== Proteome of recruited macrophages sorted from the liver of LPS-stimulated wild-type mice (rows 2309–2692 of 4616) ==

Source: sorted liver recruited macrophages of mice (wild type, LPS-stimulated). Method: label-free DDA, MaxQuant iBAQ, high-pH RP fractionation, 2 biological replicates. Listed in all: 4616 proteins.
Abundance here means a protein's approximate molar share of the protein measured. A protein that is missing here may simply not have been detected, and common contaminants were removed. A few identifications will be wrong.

- Cox20 — 28 ppm
- Fahd2a — 27 ppm
- Pdxk — 27 ppm
- Cmas — 27 ppm
- Itga6 — 27 ppm
- Sf3a1 — 27 ppm
- Atp2c1 — 27 ppm
- Arhgap45 — 27 ppm
- Supt5h — 27 ppm
- Creb1 — 27 ppm
- Akap13 — 27 ppm
- Yy1 — 27 ppm
- Slc43a3 — 27 ppm
- Ptcd3 — 27 ppm
- Tmem126a — 27 ppm
- Ndufaf4 — 27 ppm
- Rangap1 — 27 ppm
- Ece1 — 27 ppm
- Gpnmb — 27 ppm
- Hsd17b6 — 27 ppm
- Acad8 — 27 ppm
- Washc3 — 27 ppm
- Mbp — 27 ppm
- Ccdc93 — 27 ppm
- Ube3a — 27 ppm
- Runx2 — 27 ppm
- Pex3 — 27 ppm
- Otc — 27 ppm
- Pi4ka — 27 ppm
- Rab43 — 27 ppm
- Ilf2 — 27 ppm
- Cpox — 27 ppm
- Abcb7 — 27 ppm
- Nampt — 27 ppm
- Cbx5 — 27 ppm
- Mthfd1 — 27 ppm
- Nup54 — 27 ppm
- Hsd3b5/Hsd3b4 — 27 ppm
- Fdxr — 27 ppm
- Atp13a2 — 27 ppm
- Ctbp2 — 27 ppm
- NP_001239372.1, protein TFG isoform 2 — 27 ppm
- Arcn1 — 27 ppm
- Pnpla8 — 27 ppm
- Pgap1 — 27 ppm
- Mrpl50 — 27 ppm
- Xrcc5 — 27 ppm
- Senp3 — 27 ppm
- Taok3 — 26 ppm
- NP_081170.1, mitochondrial translocator assembly and maintenance protein 41 homolog precursor — 26 ppm
- Lpcat1 — 26 ppm
- Rpf1 — 26 ppm
- Tfeb — 26 ppm
- Galns — 26 ppm
- Grb2 — 26 ppm
- Rbm25 — 26 ppm
- Mcm7 — 26 ppm
- Psmd6 — 26 ppm
- Ap5b1 — 26 ppm
- Eea1 — 26 ppm
- Mcl1 — 26 ppm
- Ggcx — 26 ppm
- Card19 — 26 ppm
- Kcnk6 — 26 ppm
- Mospd2 — 26 ppm
- NP_082172.2, bifunctional coenzyme A synthase precursor — 26 ppm
- Mrps27 — 26 ppm
- Ago2 — 26 ppm
- Isy1 — 26 ppm
- Pex11b — 26 ppm
- NP_038635.2, myosin-11 isoform 1 — 26 ppm
- Rprd1b — 26 ppm
- Myo1b — 26 ppm
- Psmc2 — 26 ppm
- Nme3 — 26 ppm
- Slc39a14 — 26 ppm
- P4ha1 — 26 ppm
- Cacybp — 25 ppm
- Prps2 — 25 ppm
- Pdcd5 — 25 ppm
- Atp13a3 — 25 ppm
- B4galt1 — 25 ppm
- Rmc1 — 25 ppm
- Camlg — 25 ppm
- Pusl1 — 25 ppm
- Tm9sf4 — 25 ppm
- Polr2i — 25 ppm
- Thoc6 — 25 ppm
- Lias — 25 ppm
- Slc25a17 — 25 ppm
- Parl — 25 ppm
- Abce1 — 25 ppm
- Gfm1 — 25 ppm
- Hspa12a — 25 ppm
- Pacsin2 — 25 ppm
- Csnk1a1 — 25 ppm
- Denr — 25 ppm
- Clptm1l — 25 ppm
- Sephs1 — 25 ppm
- NP_035219.2, paired-Ig-like receptor A2 precursor — 25 ppm
- NP_780638.1, potassium channel tetramerisation domain containing 12b — 25 ppm
- Smap — 25 ppm
- Ndufaf2 — 25 ppm
- NP_033123.2, ribosomal protein S6 kinase alpha-1 — 25 ppm
- Pycard — 25 ppm
- Psmb10 — 25 ppm
- Mrpl39 — 25 ppm
- Ndufaf3 — 25 ppm
- Drg1 — 24 ppm
- Odr4 — 24 ppm
- Bckdk — 24 ppm
- Mrpl23 — 24 ppm
- Nqo2 — 24 ppm
- Rab3d — 24 ppm
- Gyg1 — 24 ppm
- NP_780766.3, zinc finger protein 384 isoform 1 — 24 ppm
- Washc5 — 24 ppm
- Creld1 — 24 ppm
- Ahsa1 — 24 ppm
- Fndc3b — 24 ppm
- Susd2 — 24 ppm
- Ankrd44 — 24 ppm
- NP_598682.2, nuclear transcription factor, X-box binding-like 1 — 24 ppm
- Acad11 — 24 ppm
- Slc6a4 — 24 ppm
- Prkra — 24 ppm
- Hs1bp3 — 24 ppm
- Prkaca — 24 ppm
- Trappc13 — 24 ppm
- Mrpl33 — 24 ppm
- Pitpnb — 24 ppm
- NP_001034249.2, interferon-induced very large GTPase 1 — 24 ppm
- Rab19 — 24 ppm
- Parp3 — 24 ppm
- Ces2c — 24 ppm
- Rmdn1 — 24 ppm
- NP_032839.3, ectonucleotide pyrophosphatase/phosphodiesterase family member 1 — 24 ppm
- Mtrex — 24 ppm
- Cops4 — 24 ppm
- Slc4a2 — 24 ppm
- Bloc1s3 — 24 ppm
- Babam1 — 24 ppm
- Mlst8 — 24 ppm
- Pfkl — 24 ppm
- NP_080774.2, 28S ribosomal protein S11, mitochondrial — 24 ppm
- Pin1 — 24 ppm
- Cdk11b — 24 ppm
- Add3 — 24 ppm
- Abhd3 — 24 ppm
- Zfyve27 — 24 ppm
- Lyar — 24 ppm
- Gba2 — 24 ppm
- Bcl7b/Bcl7a/Bcl7c — 23 ppm
- Nhlrc3 — 23 ppm
- Ap5z1 — 23 ppm
- Gipc1 — 23 ppm
- Ca14 — 23 ppm
- Fga — 23 ppm
- Smc3 — 23 ppm
- Chdh — 23 ppm
- Psen2 — 23 ppm
- Prpf40a — 23 ppm
- Rhot2 — 23 ppm
- Itgb3 — 23 ppm
- Psma4 — 23 ppm
- Selenbp1/Selenbp2 — 23 ppm
- Cttn — 23 ppm
- Retreg3 — 23 ppm
- Dpep1 — 23 ppm
- Slc2a9 — 23 ppm
- Tbl1x — 23 ppm
- Prkca/Prkcb — 23 ppm
- Lrrc8d — 23 ppm
- Phyh — 23 ppm
- Nudt19 — 23 ppm
- Lgmn — 23 ppm
- Ptpn9 — 23 ppm
- P2rx7 — 23 ppm
- Tm9sf1 — 23 ppm
- Ntpcr — 23 ppm
- Mfap2 — 23 ppm
- Fbp1 — 23 ppm
- Tial1 — 23 ppm
- NP_038847.1, histocompatibility 2, M region locus 3 precursor — 23 ppm
- Gtpbp4 — 23 ppm
- Pkn1 — 23 ppm
- Cd200r4 — 23 ppm
- Spn — 23 ppm
- Pcnp — 23 ppm
- Pck2 — 23 ppm
- Casp8 — 23 ppm
- Gtpbp1 — 23 ppm
- Pex19 — 23 ppm
- NP_932770.2, transformer-2 protein homolog alpha — 23 ppm
- Mrpl16 — 23 ppm
- Strn3 — 23 ppm
- Pgs1 — 22 ppm
- Lars1 — 22 ppm
- Mrps5 — 22 ppm
- Ddhd1 — 22 ppm
- Mrpl11 — 22 ppm
- Copg2 — 22 ppm
- Zw10 — 22 ppm
- Hcfc1 — 22 ppm
- Tapt1 — 22 ppm
- Il16 — 22 ppm
- Stx18 — 22 ppm
- Ecsit — 22 ppm
- Parva — 22 ppm
- Parvb — 22 ppm
- Prps1 — 22 ppm
- Hnrnpll — 22 ppm
- Bcl2l11 — 22 ppm
- Dpagt1 — 22 ppm
- Ppp1r21 — 22 ppm
- Eif4g2 — 22 ppm
- Ptgfrn — 22 ppm
- NP_058071.2, nuclear factor of activated T-cells, cytoplasmic 1 isoform 1 — 22 ppm
- Dnajc10 — 22 ppm
- Ctsf — 22 ppm
- NP_898909.2, 28S ribosomal protein S10, mitochondrial isoform 3 — 22 ppm
- Cpne8 — 22 ppm
- Abca3 — 22 ppm
- Gnpda1 — 22 ppm
- Pxmp2 — 22 ppm
- NP_001028561.2, far upstream element (FUSE) binding protein 3 — 22 ppm
- Trim47 — 22 ppm
- Bcam — 22 ppm
- NP_780727.3, transmembrane protein 245 — 22 ppm
- NP_796012.2, uncharacterized protein LOC75964 isoform 1 — 22 ppm
- NP_570614.2, sorting nexin-18 — 22 ppm
- Gclm — 22 ppm
- Ncoa4 — 22 ppm
- Ttc1 — 22 ppm
- Tapbpl — 22 ppm
- NP_919325.2, SH3 domain and tetratricopeptide repeats 1 — 22 ppm
- Frg1 — 22 ppm
- Txnl1 — 22 ppm
- Sp3 — 22 ppm
- Tex10 — 22 ppm
- Mtnd5 — 22 ppm
- Sh3gl1 — 22 ppm
- Mitd1 — 22 ppm
- C1qc — 22 ppm
- Pacc1 — 22 ppm
- Mrpl9 — 22 ppm
- NP_067524.2, bifunctional polynucleotide phosphatase/kinase — 22 ppm
- COA4 — 22 ppm
- Bzw2 — 22 ppm
- NP_032537.3, lymphoid-restricted membrane protein — 22 ppm
- Tnfaip2 — 21 ppm
- Chchd1 — 21 ppm
- Isyna1 — 21 ppm
- Trabd — 21 ppm
- Calhm6 — 21 ppm
- Pmm2 — 21 ppm
- NP_038701.2, nuclear autoantigen Sp-100 — 21 ppm
- Timm17a — 21 ppm
- Akap8 — 21 ppm
- Cad — 21 ppm
- Suox — 21 ppm
- Lsm8 — 21 ppm
- Sord — 21 ppm
- Fam210a — 21 ppm
- NP_032057.2, fragile X mental retardation protein 1 homolog — 21 ppm
- Dok3 — 21 ppm
- Inpp5a — 21 ppm
- Vps28 — 21 ppm
- Alg10b — 21 ppm
- Sil1 — 21 ppm
- Gca — 21 ppm
- Fkbp11 — 21 ppm
- Sephs2 — 21 ppm
- Ugt3a2 — 21 ppm
- Rap1gds1 — 21 ppm
- Tbc1d9b — 21 ppm
- Gde1 — 21 ppm
- P2ry13 — 21 ppm
- Srp68 — 21 ppm
- Gtf2f1 — 21 ppm
- Inpp5d — 21 ppm
- Aip — 21 ppm
- Glod4 — 21 ppm
- Sugt1 — 21 ppm
- Mthfs — 21 ppm
- Ccdc126 — 21 ppm
- Ik — 21 ppm
- Mark2 — 21 ppm
- Anp32e — 21 ppm
- Vps26b — 21 ppm
- Rusf1 — 21 ppm
- Tor2a — 20 ppm
- Trmt10c — 20 ppm
- Myo1e — 20 ppm
- Eif4h — 20 ppm
- Gtpbp3 — 20 ppm
- NP_001028350.1, transmembrane protein 181 — 20 ppm
- Pdk1 — 20 ppm
- Lama3 — 20 ppm
- Grhpr — 20 ppm
- Dnase1l1 — 20 ppm
- Guk1 — 20 ppm
- Pyhin1 — 20 ppm
- Hmgcs2 — 20 ppm
- Isca1 — 20 ppm
- Csk — 20 ppm
- Cnep1r1 — 20 ppm
- Slk — 20 ppm
- Hk2 — 20 ppm
- Slc25a42 — 20 ppm
- NP_001122073.1, 5, 10-methenyltetrahydrofolate synthetase-like — 20 ppm
- Znf326 — 20 ppm
- Mff — 20 ppm
- Osbpl8 — 20 ppm
- Psmd14 — 20 ppm
- Rars2 — 20 ppm
- Siglec12 — 20 ppm
- Ears2 — 20 ppm
- Polr2b — 20 ppm
- Ppp1r9b — 20 ppm
- Stk4 — 20 ppm
- Serpina1e — 20 ppm
- Exoc4 — 20 ppm
- NP_001186831.1, prefoldin 4 isoform 3 — 20 ppm
- Coq7 — 20 ppm
- Ubl3 — 20 ppm
- Exosc1 — 20 ppm
- Ubxn1 — 20 ppm
- Nploc4 — 20 ppm
- Ncf4 — 20 ppm
- Polr1d — 20 ppm
- Pwp1 — 20 ppm
- Abcc3 — 20 ppm
- Cops2 — 20 ppm
- NP_033807.2, AP-1 complex subunit gamma-1 — 20 ppm
- Psme3 — 19 ppm
- Vps18 — 19 ppm
- Slc2a6 — 19 ppm
- Desi2 — 19 ppm
- Lamp3 — 19 ppm
- Ubl4a — 19 ppm
- Man2b2 — 19 ppm
- Usp9x — 19 ppm
- Eif3d — 19 ppm
- Rad21 — 19 ppm
- Prg3 — 19 ppm
- Ifi211/Ifi205a — 19 ppm
- Wdr91 — 19 ppm
- Ndufaf1 — 19 ppm
- Adgrf5 — 19 ppm
- NP_065612.2, serine/arginine-rich splicing factor 4 — 19 ppm
- Dpp3 — 19 ppm
- Ppig — 19 ppm
- Mrpl3 — 19 ppm
- Mrpl28 — 19 ppm
- Agpat2 — 19 ppm
- Meaf6 — 19 ppm
- Gfer — 19 ppm
- Zc3h18 — 19 ppm
- Dync1li2 — 19 ppm
- Sds — 19 ppm
- Hagh — 19 ppm
- Nt5c3a — 19 ppm
- Fermt2 — 19 ppm
- NP_001025153.2, SEC23-interacting protein — 19 ppm
- Lemd3 — 19 ppm
- Kpna3 — 19 ppm
- Dip2b — 19 ppm
- Endog — 19 ppm
- NP_997092.1, protein transport protein Sec24B — 19 ppm
- Lamb3 — 19 ppm
- Snx4 — 19 ppm
- Mcoln1 — 19 ppm
- Arfgap1 — 19 ppm
- Mpo — 19 ppm
- Gpd1l — 19 ppm
- Timm8b — 19 ppm
- Rpl7l1 — 19 ppm
- Rpf2 — 18 ppm
- Hook3 — 18 ppm
- Tpm1/Tpm2 — 18 ppm
- Rogdi — 18 ppm
- Map7d1 — 18 ppm
- Psmd8 — 18 ppm